# AABR07048397.1 (RRM domain-containing protein), Rattus norvegicus

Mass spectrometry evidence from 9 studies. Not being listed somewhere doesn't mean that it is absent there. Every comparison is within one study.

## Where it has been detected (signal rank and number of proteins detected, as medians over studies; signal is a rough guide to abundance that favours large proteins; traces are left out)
• bone marrow mesenchymal stromal cells | #360 of 7300 (1 study)
• cultured neuronal cells | #750 of 6300 (1 study)
• colon | #440 of 1800 (1 study)
• ovary | #840 of 2400 (1 study)
• cortical neurons | #1500 of 4700 (1 study)
• spinal dorsal horn | #960 of 1700 (1 study)
• medial amygdala | #1600 of 4500 (1 study)
• cardiac fibroblasts | #1600 of 2800 (1 study)

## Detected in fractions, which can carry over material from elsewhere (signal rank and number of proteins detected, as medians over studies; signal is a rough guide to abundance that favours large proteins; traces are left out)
• liver, microsomes | #240 of 5400 (1 study)